## Pseudomonas putida Release factor glutamine methyltransferase (prmC) [Q88PW4]

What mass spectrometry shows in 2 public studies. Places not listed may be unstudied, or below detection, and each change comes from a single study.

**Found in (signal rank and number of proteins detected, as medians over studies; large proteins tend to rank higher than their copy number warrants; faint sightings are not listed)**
- cultured cells; no. 1300 of 2000 (2 studies, 1200 to 1300)

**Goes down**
- CRISPRi PP_0812+PP_0815+PP_4189 vs control strain [Pseudomonas putida KT2440 CRISPRi strains engineered for isoprenol production]: 1.6-fold (n=3)
- CRISPRi PP_0813+PP_0814+PP_0815 vs control strain [Pseudomonas putida KT2440 CRISPRi strains engineered for isoprenol production]: 1.7-fold (n=3)